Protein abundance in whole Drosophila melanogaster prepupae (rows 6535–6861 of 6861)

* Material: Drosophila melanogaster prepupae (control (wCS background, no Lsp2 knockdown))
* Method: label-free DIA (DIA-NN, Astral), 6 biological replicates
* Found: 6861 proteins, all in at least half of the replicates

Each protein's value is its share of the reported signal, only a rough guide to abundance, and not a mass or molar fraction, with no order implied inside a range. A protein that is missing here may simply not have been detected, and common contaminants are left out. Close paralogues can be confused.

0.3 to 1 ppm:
abo (Abnormal oocyte); AC (GH08173p); ACXD (adenylate cyclase); AgmNAT (Agmatine N-acetyltransferase); Amnionless (Protein amnionless); anon-WO0118547.230 (LD14533p); anon-WO0118547.308 (tRNA (guanine(10)-N2)-methyltransferase homolog); aop (Ets DNA-binding protein pokkuri).
ASPP (Ankyrin-repeat, SH3-domain, and Proline-rich-region containing protein, isoform C); beta4GalNAcTB (Beta1,4-N-acetylgalactosaminyltransferase B); bves (Bves, isoform C); c; cana (CENP-ana, isoform A); Cdc27 (Cell division cycle protein 27 homolog); Cfp1 (CXXC-type zinc finger protein 1); cg10466 (RNA-binding motif protein, X-linked 2).
CG11446 (Regulatory protein zeste); CG12211 (LD31543p); CG13174 (GM20958p); CG13588 (RNase NYN domain-containing protein); CG13923 (AT01075p); CG14318 (Uncharacterized protein, isoform C); CG14621 (Solute carrier family 35 member E1 homolog); CG15051 (RE70879p).
CG32543 (Uncharacterized protein, isoform B); CG33172 (tRNA (34-2'-O)-methyltransferase regulator WDR6); CG5098 (Uncharacterized protein CG5098); CG6345 (CDK5RAP1-like protein); CG9004 (Nucleolar MIF4G domain-containing protein 1 homolog); Chsy (Hexosyltransferase); ChT (High-affinity choline transporter 1); Crtc (CREB-regulated transcription coactivator, isoform B).
CUT8 (FI02826p); danr (Protein distal antenna-related); Daxx (Daxx-like protein); Dbp45A (Probable ATP-dependent RNA helicase Dbp45A); Debcl (BG1); deltaTry/gammaTry/CG30031 (Trypsin delta); dgt3 (Augmin complex subunit dgt3); Dm.CG15097 (Uncharacterized protein, isoform E).
DmelL7 (LP07116p); Dmel\CG10116 (Lipase domain-containing protein); Dmel\CG10465 (RE57120p); Dmel\CG10543 (Uncharacterized protein, isoform F); Dmel\CG11122 (C2H2-type domain-containing protein); Dmel\CG12024 (GH08896p); Dmel\CG14298 (GEO12059p1); Dmel\CG17385 (IP01247p).
Dmel\CG18641 (MIP30168p); Dmel\CG30195 (GEO07239p1); Dmel\CG30427 (Fatty acyl-CoA reductase); Dmel\CG31013 (procollagen-proline 4-dioxygenase); Dmel\CG31955 (GEO11681p1); Dmel\CG32163 (Protein NATD1); Dmel\CG5493 (Cysteine dioxygenase); Dmel\CG7326 (RE39008p).
Dmel\CG7841 (AT03386p); Dmel\CG8562 (FI02848p); Dmel\CG9123 (FI12409p); Dmel\CG9304 (Uncharacterized protein, isoform A); DmNAT5 (Transporter); DNAlig4 (DNA ligase 4); Duba (ubiquitinyl hydrolase 1); Eig71Eb (Ecdysone-induced gene 71Eb, isoform A).
FBXO3 (Uncharacterized protein, isoform A); fend (Transmembrane protein fend); Fili (Fish-lips, isoform E); FRG1 (Protein FRG1 homolog); Gpkow (FI23980p1); Gtf3c3 (LD44919p); Herp (Homocysteine-induced endoplasmic reticulum protein, isoform A); Hira (Protein HIRA homolog).
Ids (Iduronate 2-sulfatase); Irbp (ATP-dependent DNA helicase 2 subunit 1); JMJD5 (Jumonji C domain-containing protein 5); jv (Protein javelin); KCNQ (KCNQ potassium channel, isoform J); Kdm4A (Probable lysine-specific demethylase 4A); kkv (chitin synthase); Lhr (LD09786p).
lilli (AF4/FMR2 family member lilli); Lsm11 (FI05704p); M6 (M6, isoform F); MED4 (Mediator of RNA polymerase II transcription subunit 4); mkg-p (GH05885p); mtt (Mangetout, isoform G); mu2 (PAX-interacting protein 1); Naa20A (N-alpha-acetyltransferase 20).
neur (Protein neuralized); Nthl1 (Endonuclease III homolog); NtR (NtR, isoform A); Oseg4 (WD repeat-containing protein 35); pad (IP01015p); pcx (Protein pecanex); PGAP5 (Metallophosphoesterase 1 homolog); phr (Deoxyribodipyrimidine photo-lyase).
PIG-A (phosphatidylinositol N-acetylglucosaminyltransferase); pira (FI06413p); PolA2 (DNA polymerase alpha subunit B); Pop4 (Ribonuclease P protein subunit p29); Ppcdc (Phosphopantothenoylcysteine decarboxylase); Prim1 (DNA primase small subunit); Psf1 (DNA replication complex GINS protein PSF1); Psf3 (DNA replication complex GINS protein PSF3).
Ptr (Patched-related, isoform A); Reck (FI21605p1); rho-7 (Presenilins-associated rhomboid-like protein, mitochondrial); RluA-1 (Pseudouridylate synthase RPUSD2); Snx16 (SD19533p); Steep1 (STING ER exit protein); su(w[a]) (Protein suppressor of white apricot); Su(z)12 (Polycomb protein Su(z)12).
Tak1 (Mitogen-activated protein kinase kinase kinase 7); TBC1d7 (TBC1 domain family member 7); Tcs1 (Threonylcarbamoyl-AMP synthase); Tip60 (Histone acetyltransferase Tip60); Tmhs (LP10272p); TTLL5 (Tubulin--tyrosine ligase-like protein 5); Ubc2 (Ubiquitin-conjugating enzyme E2-24 kDa); Uxt (GEO12025p1).
Xpac (DNA repair protein complementing XP-A cells homolog).

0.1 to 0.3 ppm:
anon-WO0140519.208 (LD45181p); asl (Asterless); Axud1 (AXIN1 up-regulated 1, isoform A); BcDNA:LD29015 (Uncharacterized protein, isoform C); BcDNA:RH17411 (GEO09647p1); bdg (Sodium-dependent transporter bedraggled); betaTub85D (Tubulin beta-2 chain); BG:DS00797.4 (Uncharacterized protein, isoform A); bib (Neurogenic protein big brain); bsd (non-specific serine/threonine protein kinase); BthD (Selenoprotein BthD); Cad96Ca (Tyrosine kinase receptor Cad96Ca); CG12206 (Glutaredoxin domain-containing cysteine-rich protein CG12206); CG14103 (IP21319p); CG17276 (Uncharacterized protein, isoform D); CG5235 (MOXD1 homolog 1); CG5262 (Transmembrane protein 104 homolog); CG7472 (FI13065p); Cks30A (Cyclin-dependent kinases regulatory subunit); coa8 (COA8 family protein CG14806, mitochondrial); CT34717 (Fatty acyl-CoA reductase); CycA (G2/mitotic-specific cyclin-A); Cyp4ac3 (Probable cytochrome P450 4ac3); Dmel\CG10383 (LD21810p); Dmel\CG10435 (LD44032p); Dmel\CG11164 (Ribonuclease H2 subunit B); Dmel\CG12155 (SD08447p); Dmel\CG12480 (Uncharacterized protein, isoform B); Dmel\CG12659 (LD10749p); Dmel\CG12963 (Uncharacterized protein, isoform G).
Dmel\CG13046 (MIP24521p); Dmel\CG14174 (Nucleolus and neural progenitor protein-like N-terminal domain-containing protein); Dmel\CG14194 (Uncharacterized protein, isoform B); Dmel\CG14352 (Regulatory protein zeste); Dmel\CG15136 (IP06931p); Dmel\CG15153 (CUB domain-containing protein); Dmel\CG15506 (Uncharacterized protein); Dmel\CG17490 (LD15658p); Dmel\CG17834 (FI04485p); Dmel\CG17999 (Luciferin 4-monooxygenase); Dmel\CG2116 (LP13385p); Dmel\CG2906 (Uncharacterized protein, isoform D); Dmel\CG3045 (GH14326p); Dmel\CG3277 (Protein kinase domain-containing protein); Dmel\CG3328 (Uncharacterized protein, isoform C); Dmel\CG34296 (GEO10215p1); Dmel\CG3735 (Uncharacterized protein, isoform A); Dmel\CG4259 (SD22430p); Dmel\CG4377 (GH06474p); Dmel\CG45081 (Uncharacterized protein, isoform A); Dmel\CG5516 (RE18415p); Dmel\CG5823 (E2 ubiquitin-conjugating enzyme); Dmel\CG5961 (F-box only protein 9); Dmel\CG6843 (CBF1-interacting co-repressor CIR N-terminal domain-containing protein); Dmel\CG7298 (Chitin-binding type-2 domain-containing protein); Dmel\CG7458 (FI24011p1); Dmel\CG7924 (LP03067p); Dmel\CG8170 (Uncharacterized protein, isoform A); Dmel\CG8281 (GM10231p); Dmel\CG8541 (MIP24391p).
Dmel\CG8852 (FI03228p); Drak (Death-associated protein kinase related); EG:BACR25B3.6 (EG:BACR25B3.6 protein); Eip78C (Ecdysone-induced protein 78C); Fem-1 (Protein fem-1 homolog B); fz (Frizzled); grp (Serine/threonine-protein kinase grp); Haspin (Serine/threonine-protein kinase haspin homolog); Hmr (Hmr); INPP5E (Inositol polyphosphate 5-phosphatase E); Ipk1 (Inositol-pentakisphosphate 2-kinase); JYalpha (Sodium/potassium-transporting ATPase subunit alpha); mars (Guanylate kinase-associated protein mars); meng (Serine/threonine-protein kinase meng-po); mey (Morpheyus, isoform A); msd5 (Augmin complex subunit msd5); Mur18B (GH13361p); mus201 (FI23547p1); myo (LD29161p); Nf-YB (Nuclear factor Y-box B, isoform A); Odj (LD33778p); p (BLOC-2 complex member HPS5 homolog); pan (Protein pangolin, isoform J); pck (EG:80H7.2 protein); peb (Pebbled, isoform A); Pld (Phospholipase); Poc1 (POC1 centriolar protein homolog); PolA1 (DNA polymerase alpha catalytic subunit); pros (Homeobox protein prospero); Prx1 (thioredoxin-dependent peroxiredoxin).
qua (Villin-like protein quail); RalGPS (LD24677p); RhoGEF64C (Rho guanine nucleotide exchange factor at 64C, isoform A); RpS10a (Small ribosomal subunit protein eS10A); Sans (LD20463p); Sas-4 (Spindle assembly abnormal 4); scyl (Protein scylla); smg (Protein Smaug); Smg6 (GH14566p); Spt20 (SAGA complex subunit Spt20); Spt3 (SAGA complex subunit Spt3); sstn (RE36140p); Sur (ATP-binding cassette sub-family C member Sur); Tab2 (TAK1-associated binding protein 2, isoform C); Tasp1 (LD05057p); tgy (N-acetylgalactosaminide beta-1,3-galactosyltransferase); tim (Protein timeless); Tsen34 (tRNA-splicing endonuclease subunit Sen34); Ubc6 (Ubiquitin-conjugating enzyme E2-17 kDa); Ubi-p5E5 (Ubiquitin-like domain-containing protein); Ugt316A1 (LD38128p); ush (Zinc finger protein ush); Vti1b (FI17308p1); Zip48C (Zinc transporter ZIP11); Zip71B (IP18018p).

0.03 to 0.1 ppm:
144701_at (RE21057p); anon-21Ca (RE22315p); armi (Probable RNA helicase armi); Bicra (Uncharacterized protein, isoform C); CG17822 (FI03704p); CG32750 (Vanin-like protein 3); CG33999 (N-acetylgalactosaminide beta-1,3-galactosyltransferase); CG34141-RA (FI12857p); CG5086 (Uncharacterized protein, isoform G); CG6645 (Uncharacterized protein); CG9817 (Uncharacterized protein, isoform D); Charon (Charon); CHKov1 (CHK domain ov1); Chpf (Hexosyltransferase); Cyp313a4 (Probable cytochrome P450 313a4); dctr9 (Uncharacterized protein); Dlip1 (Dorsal interacting protein 1, isoform A).
DmelL2 (FI01825p); Dmel\CG10185 (DUF4062 domain-containing protein); Dmel\CG11345 (Uncharacterized protein); Dmel\CG11360 (LD09246p1); Dmel\CG12099 (E3 ubiquitin-protein ligase RNF10); Dmel\CG13204 (FI20150p1); Dmel\CG14565 (RE58962p); Dmel\CG14646 (RE35255p); Dmel\CG15170 (Uncharacterized protein, isoform A); Dmel\CG15822 (Uncharacterized protein, isoform G); Dmel\CG17350 (IP12334p); Dmel\CG1998 (RE26969p); Dmel\CG4553 (FI11059p); Dmel\CG5013 (Histone-arginine methyltransferase METTL23); Dmel\CG5953 (RE18252p); Dmel\CG6791 (LD43035p); fu (Serine/threonine-protein kinase fused).
Klp67A (Kinesin-like protein at 67A, isoform B); Nf-YC (Nuclear factor Y-box C); Nkap (NF-kappa-B-activating protein); Papst2 (Adenosine 3'-phospho 5'-phosphosulfate transporter 2); Polr3K (DNA-directed RNA polymerase subunit); prg (Zinc finger protein piragua); Rcd2 (RE54525p); Slc45-1 (LP09277p); SP42 (IP10038p); Sugb (FI11563p); TAF1B (TATA box-binding protein-associated factor RNA polymerase I subunit B); Tif-IA (LD10456p); Tmtc3 (Protein O-mannosyl-transferase Tmtc3); Tsp3A (Tetraspanin); TwdlX (IP11207p); vvl (POU domain protein); wg (Protein wingless).

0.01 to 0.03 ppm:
BcDNA:RH08992 (RH08992p); CG15914 (tRNA-queuosine alpha-mannosyltransferase); CG4639 (LD28458p); CG5275 (GH01248p); CG5981 (ZZ-type domain-containing protein); Coq10 (Coenzyme Q-binding protein COQ10, mitochondrial); CT7080 (RH29237p); Cyp4p2 (Probable cytochrome P450 4p2); Delta (Neurogenic locus protein delta); Dmel\CG10862 (E2 ubiquitin-conjugating enzyme); Dmel\CG11030 (FI04466p); Dmel\CG12519 (GEO09638p1); Dmel\CG12964 (IP14311p); Dmel\CG15784 (IP13321p); Dmel\CG30096 (IP04471p); Dmel\CG34426 (Chitin-binding type-2 domain-containing protein).
Dmel\CG4839 (cGMP-dependent protein kinase); DS00929.7 (Fibrinogen C-terminal domain-containing protein); Ercc1 (DNA excision repair protein ERCC-1); in (Protein inturned); LysX (Lysozyme X); PolZ1 (DNA polymerase zeta catalytic subunit); Rev1 (DNA repair protein Rev1); Septin5 (Septin); Sting (Stimulator of interferon genes protein homolog); tth (SD08423p); wts (Serine/threonine-protein kinase Warts); ZnT77C (FI23527p1).

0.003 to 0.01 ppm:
Cht4 (Chitinase 4); Dmel\CG7300 (Uncharacterized protein, isoform B); Klp59D (FI21273p1); ko (FI21431p1); mthl2 (Probable G-protein coupled receptor Mth-like 2); Panx (Protein panoramix); PolrMT (DNA-directed RNA polymerase); Ugt302K1 (UDP-glucuronosyltransferase).

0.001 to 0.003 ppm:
CG10681 (KxDL motif-containing protein CG10681); CG6051 (Lateral signaling target protein 2 homolog); Dmel\CG13116 (FI04446p); Dmel\CG7376 (Uncharacterized protein, isoform A).